# J domain-containing protein (DNAJB4), Gallus gallus [F1NKV0]

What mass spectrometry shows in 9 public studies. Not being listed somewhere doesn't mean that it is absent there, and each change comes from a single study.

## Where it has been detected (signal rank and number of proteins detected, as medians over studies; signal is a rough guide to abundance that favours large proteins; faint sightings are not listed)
breast muscle  #560 of 1300 (1 study)
embryonic fibroblasts  #750 of 2300 (1 study)
liver  #690 of 1200 (1 study)
chondrogenic micromass culture  #2100 of 5900 (1 study)
brain  #2300 of 6300 (1 study)
bursa of Fabricius (Gallus gallus with Reticuloendotheliosis virus)  #2400 of 5600 (1 study)
DT40 cells  #3900 of 6100 (1 study)

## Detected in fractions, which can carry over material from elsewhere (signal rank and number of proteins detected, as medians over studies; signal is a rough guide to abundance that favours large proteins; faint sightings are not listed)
pectoralis major muscle, sarcoplasmic reticulum  #480 of 1700 (1 study)

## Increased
chondrogenic micromass cultures from chicken embryonic limb bud chondroprogenitor cells; day 15 vs day 1 of chondrogenic culture: 2.9x (n=3)

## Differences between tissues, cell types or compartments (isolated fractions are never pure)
Gallus gallus embryo cells; migrasomes (collagen) vs cell body: 1.3x lower (n=3)
Gallus gallus embryo cells; migrasomes (trypsin) vs cell body: 1.6x lower (n=2)